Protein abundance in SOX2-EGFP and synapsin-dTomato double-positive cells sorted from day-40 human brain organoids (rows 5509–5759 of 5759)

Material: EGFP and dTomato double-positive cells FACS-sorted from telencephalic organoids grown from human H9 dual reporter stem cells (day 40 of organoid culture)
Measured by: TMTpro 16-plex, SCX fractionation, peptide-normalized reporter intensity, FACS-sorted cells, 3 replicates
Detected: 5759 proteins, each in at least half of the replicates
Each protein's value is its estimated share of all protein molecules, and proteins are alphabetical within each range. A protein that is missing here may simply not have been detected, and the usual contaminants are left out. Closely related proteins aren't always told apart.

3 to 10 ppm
ACAP2 Arf-GAP with coiled-coil, ANK repeat and PH domain-containing protein 2
ADAM9 Disintegrin and metalloproteinase domain-containing protein 9
AHNAK Neuroblast differentiation-associated protein AHNAK
AMBRA1 Activating molecule in BECN1-regulated autophagy protein 1
ANKRD11 Ankyrin repeat domain-containing protein 11
ANKRD12 Ankyrin repeat domain-containing protein 12
AP4B1 AP-4 complex subunit beta-1
ARFGEF2 Brefeldin A-inhibited guanine nucleotide-exchange protein 2
ARHGAP39 Rho GTPase-activating protein 39
ARHGEF40 Rho guanine nucleotide exchange factor 40
ARNT Aryl hydrocarbon receptor nuclear translocator
ASB6 Ankyrin repeat and SOCS box protein 6
ATP6V0A2 V-type proton ATPase 116 kDa subunit a 2
BBS1 BBSome complex member BBS1
BCAN Brevican core protein
BLM RecQ-like DNA helicase BLM
BLTP2 Bridge-like lipid transfer protein family member 2
BLTP3A Bridge-like lipid transfer protein family member 3A
BMPR2 Bone morphogenetic protein receptor type-2
BTD Biotinidase
C18orf21 UPF0711 protein C18orf21
CABIN1 Calcineurin-binding protein cabin-1
CBARP Voltage-dependent calcium channel beta subunit-associated regulatory protein
CCDC8 Coiled-coil domain-containing protein 8
CDK5RAP1 Mitochondrial tRNA methylthiotransferase CDK5RAP1
CDK5RAP2 CDK5 regulatory subunit-associated protein 2
CENPL Centromere protein L
CEP192 Centrosomal protein of 192 kDa
CEP250 Centrosome-associated protein CEP250
CHSY1 Chondroitin sulfate synthase 1
CHTF18 Chromosome transmission fidelity protein 18 homolog
CIC Protein capicua homolog
CNKSR2 Connector enhancer of kinase suppressor of ras 2
COL6A2 Collagen alpha-2(VI) chain
CPS1 Carbamoyl-phosphate synthase [ammonia], mitochondrial
CRB2 Protein crumbs homolog 2
CREB5 Cyclic AMP-responsive element-binding protein 5
CUX2 Homeobox protein cut-like 2
CYLD Ubiquitin carboxyl-terminal hydrolase CYLD
DACT1 Dapper homolog 1
DDX31 ATP-dependent DNA helicase DDX31
DEPDC5 GATOR1 complex protein DEPDC5
DIS3L DIS3-like exonuclease 1
DLG5 Disks large homolog 5
DLGAP1 Disks large-associated protein 1
DLGAP5 Disks large-associated protein 5
DMXL1 DmX-like protein 1
DNA2 DNA replication ATP-dependent helicase/nuclease DNA2
DNAJB4 DnaJ homolog subfamily B member 4
EFR3B Protein EFR3 homolog B
EPHA3 Ephrin type-A receptor 3
EPHA7 Ephrin type-A receptor 7
ERBB2 Receptor tyrosine-protein kinase erbB-2
FAM193A Protein FAM193A
FASTKD1 FAST kinase domain-containing protein 1, mitochondrial
FGD1 FYVE, RhoGEF and PH domain-containing protein 1
FZD3 Frizzled-3
GGA2 ADP-ribosylation factor-binding protein GGA2
GIGYF1 GRB10-interacting GYF protein 1
GPATCH2 G patch domain-containing protein 2
GRAMD1B Protein Aster-B
HDAC7 Histone deacetylase 7
HELZ Probable helicase with zinc finger domain
HERC2 E3 ubiquitin-protein ligase HERC2
HS6ST2 Heparan-sulfate 6-O-sulfotransferase 2
HSPG2 Basement membrane-specific heparan sulfate proteoglycan core protein
IFT172 Intraflagellar transport protein 172 homolog
INCENP Inner centromere protein
IREB2 Iron-responsive element-binding protein 2
IRS2 Insulin receptor substrate 2
JADE1 Protein Jade-1
KAT6B Histone acetyltransferase KAT6B
KDM6B Lysine-specific demethylase 6B
KEAP1 Kelch-like ECH-associated protein 1
KIAA1217 Sickle tail protein homolog
KIF20A Kinesin-like protein KIF20A
KIF23 Kinesin-like protein KIF23
KMT2C Histone-lysine N-methyltransferase 2C
KMT2D Histone-lysine N-methyltransferase 2D
KMT5A N-lysine methyltransferase KMT5A
KMT5B Histone-lysine N-methyltransferase KMT5B
KMT5C Histone-lysine N-methyltransferase KMT5C
KNTC1 Kinetochore-associated protein 1
KRT8 Keratin, type II cytoskeletal 8
LAMB2 Laminin subunit beta-2
LARP6 La-related protein 6
LATS1 Serine/threonine-protein kinase LATS1
LIPE Hormone-sensitive lipase
LMTK2 Serine/threonine-protein kinase LMTK2
LPIN2 Phosphatidate phosphatase LPIN2
LRCH3 DISP complex protein LRCH3
MAGI3 Membrane-associated guanylate kinase, WW and PDZ domain-containing protein 3
MAML1 Mastermind-like protein 1
MAN2A2 Alpha-mannosidase 2x
MAPK8IP1 C-Jun-amino-terminal kinase-interacting protein 1
MDM1 Nuclear protein MDM1
MED13 Mediator of RNA polymerase II transcription subunit 13
MED13L Mediator of RNA polymerase II transcription subunit 13-like
METTL2B tRNA N(3)-cytidine methyltransferase METTL2B
MINK1 Misshapen-like kinase 1
MN1 Transcriptional activator MN1
MPP1 55 kDa erythrocyte membrane protein
MTM1 Myotubularin
MYO10 Unconventional myosin-X
NCOA1 Nuclear receptor coactivator 1
NFKB1 Nuclear factor NF-kappa-B p105 subunit
NFKB2 Nuclear factor NF-kappa-B p100 subunit
NOMO2 BOS complex subunit NOMO2
NOS1AP Carboxyl-terminal PDZ ligand of neuronal nitric oxide synthase protein
NYNRIN Protein NYNRIN
PALD1 Paladin
PASK PAS domain-containing serine/threonine-protein kinase
PCNT Pericentrin
PEG3 Paternally-expressed gene 3 protein
PHKA1 Phosphorylase b kinase regulatory subunit alpha, skeletal muscle isoform
PHLPP1 PH domain leucine-rich repeat-containing protein phosphatase 1
PLEKHA7 Pleckstrin homology domain-containing family A member 7
PLPPR3 Phospholipid phosphatase-related protein type 3
PLXNA3 Plexin-A3
PLXNC1 Plexin-C1
POLE DNA polymerase epsilon catalytic subunit A
POLR1A DNA-directed RNA polymerase I subunit RPA1
POLR1B DNA-directed RNA polymerase I subunit RPA2
PPP1R12B Protein phosphatase 1 regulatory subunit 12B
PPP1R12C Protein phosphatase 1 regulatory subunit 12C
PPP1R13B Apoptosis-stimulating of p53 protein 1
PRAG1 Inactive tyrosine-protein kinase PRAG1
PRDM15 PR domain zinc finger protein 15
PRDM16 Histone-lysine N-methyltransferase PRDM16
PRR14L Protein PRR14L
PTCD1 Pentatricopeptide repeat-containing protein 1, mitochondrial
PTPRF Receptor-type tyrosine-protein phosphatase F
PTPRG Receptor-type tyrosine-protein phosphatase gamma
PUS7L Pseudouridylate synthase PUS7L
RASA3 Ras GTPase-activating protein 3
RC3H2 Roquin-2
RFX7 DNA-binding protein RFX7
RGL2 Ral guanine nucleotide dissociation stimulator-like 2
RICTOR Rapamycin-insensitive companion of mTOR
RIOX2 Ribosomal oxygenase 2
RLIM E3 ubiquitin-protein ligase RLIM
RNF213 E3 ubiquitin-protein ligase RNF213
RNFT2 E3 ubiquitin-protein ligase RNFT2
RRN3 RNA polymerase I-specific transcription initiation factor RRN3
SEMA5B Semaphorin-5B
SETX Probable helicase senataxin
SEZ6L Seizure 6-like protein
SEZ6L2 Seizure 6-like protein 2
SFMBT1 Scm-like with four MBT domains protein 1
SH3PXD2A SH3 and PX domain-containing protein 2A
SIPA1L1 Signal-induced proliferation-associated 1-like protein 1
SLC12A7 Solute carrier family 12 member 7
SLC4A8 Electroneutral sodium bicarbonate exchanger 1
SLC9A7 Sodium/hydrogen exchanger 7
SMARCD2 SWI/SNF-related matrix-associated actin-dependent regulator of chromatin subfamily D member 2
SMG7 Nonsense-mediated mRNA decay factor SMG7
SNX29 Sorting nexin-29
SORL1 Sortilin-related receptor
SSH2 Protein phosphatase Slingshot homolog 2
ST18 Suppression of tumorigenicity 18 protein
TANGO6 Transport and Golgi organization protein 6 homolog
TAP1 Antigen peptide transporter 1
TBC1D1 TBC1 domain family member 1
TENM4 Teneurin-4
THBS1 Thrombospondin-1
TIAM2 Rho guanine nucleotide exchange factor TIAM2
TJAP1 Tight junction-associated protein 1
TMEM143 Transmembrane protein 143
TNC Tenascin
TNRC18 Trinucleotide repeat-containing gene 18 protein
TP53BP2 Apoptosis-stimulating of p53 protein 2
TRIM47 E3 ubiquitin-protein ligase TRIM47
TRIM56 E3 ubiquitin-protein ligase TRIM56
TTC17 Tetratricopeptide repeat protein 17
USP28 Ubiquitin carboxyl-terminal hydrolase 28
USP34 Ubiquitin carboxyl-terminal hydrolase 34
UVSSA UV-stimulated scaffold protein A
VLDLR Very low-density lipoprotein receptor
WDR17 WD repeat-containing protein 17
WDR19 WD repeat-containing protein 19
WDR24 GATOR2 complex protein WDR24
WEE1 Wee1-like protein kinase
WIPF3 WAS/WASL-interacting protein family member 3
YTHDC2 3'-5' RNA helicase YTHDC2
ZBED4 Zinc finger BED domain-containing protein 4
ZBTB24 Zinc finger and BTB domain-containing protein 24
ZFC3H1 Zinc finger C3H1 domain-containing protein
ZFYVE26 Zinc finger FYVE domain-containing protein 26
ZFYVE9 Zinc finger FYVE domain-containing protein 9
ZNF184 Zinc finger protein 184
ZNF25 Zinc finger protein 25
ZNF282 Zinc finger protein 282
ZNF555 Zinc finger protein 555
ZNF594 Zinc finger protein 594
ZSWIM8 Zinc finger SWIM domain-containing protein 8

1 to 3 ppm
ABCC4 ATP-binding cassette sub-family C member 4
ALMS1 Centrosome-associated protein ALMS1
ARFGEF3 Brefeldin A-inhibited guanine nucleotide-exchange protein 3
ARMCX4 Armadillo repeat-containing X-linked protein 4
ATG9A Autophagy-related protein 9A
BSN Protein bassoon
CDAN1 Codanin-1
CELSR2 Cadherin EGF LAG seven-pass G-type receptor 2
CELSR3 Cadherin EGF LAG seven-pass G-type receptor 3
CEP135 Centrosomal protein of 135 kDa
CEP290 Centrosomal protein of 290 kDa
CEP350 Centrosome-associated protein 350
CIT Citron Rho-interacting kinase
CLEC16A Protein CLEC16A
CRAMP1 Protein cramped-like
DMD Dystrophin
FGD6 FYVE, RhoGEF and PH domain-containing protein 6
FHDC1 FH2 domain-containing protein 1
GARRE1 Granule associated Rac and RHOG effector protein 1
ICE1 Little elongation complex subunit 1
IQGAP3 Ras GTPase-activating-like protein IQGAP3
MAP3K20 Mitogen-activated protein kinase kinase kinase 20
MYO5B Unconventional myosin-Vb
N4BP2 NEDD4-binding protein 2
NEDD9 Enhancer of filamentation 1
NRP2 Neuropilin-2
OSBP2 Oxysterol-binding protein 2
PCLO Protein piccolo
PDE1C Dual specificity calcium/calmodulin-dependent 3',5'-cyclic nucleotide phosphodiesterase 1C
PKP4 Plakophilin-4
PLEKHG3 Pleckstrin homology domain-containing family G member 3
PTPN13 Tyrosine-protein phosphatase non-receptor type 13
PXDN Peroxidasin homolog
RADX RPA-related protein RADX
RC3H1 Roquin-1
SH3RF3 E3 ubiquitin-protein ligase SH3RF3
SLX4 Structure-specific endonuclease subunit SLX4
SYNM Synemin
SZT2 KICSTOR complex protein SZT2
TAB3 TGF-beta-activated kinase 1 and MAP3K7-binding protein 3
TACC3 Transforming acidic coiled-coil-containing protein 3
TASOR2 Protein TASOR 2
TGS1 Trimethylguanosine synthase
TRIM37 E3 ubiquitin-protein ligase TRIM37
TSEN2 tRNA-splicing endonuclease subunit Sen2
TUBGCP6 Gamma-tubulin complex component 6
UGGT2 UDP-glucose:glycoprotein glucosyltransferase 2
UTRN Utrophin
VPS13D Intermembrane lipid transfer protein VPS13D
ZBTB25 Zinc finger and BTB domain-containing protein 25
ZNF791 Zinc finger protein 791

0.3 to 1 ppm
BLTP1 Bridge-like lipid transfer protein family member 1
COL6A3 Collagen alpha-3(VI) chain
GPRASP1 G-protein coupled receptor-associated sorting protein 1
NRXN2 Neurexin-2
ROBO1 Roundabout homolog 1